## Gallus gallus GBP1 GB1/RHD3-type G domain-containing protein

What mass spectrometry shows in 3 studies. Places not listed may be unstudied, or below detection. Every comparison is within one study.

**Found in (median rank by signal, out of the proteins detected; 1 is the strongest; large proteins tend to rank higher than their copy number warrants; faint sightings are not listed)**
• bursa of Fabricius (Gallus gallus with Reticuloendotheliosis virus)	no. 2500 of 5600 (1 study)
• liver	no. 2500 of 5300 (1 study)

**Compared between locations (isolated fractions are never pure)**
• migrasomes (collagen) vs cell body [Gallus gallus embryo cells]: 1.4-fold higher (n=3)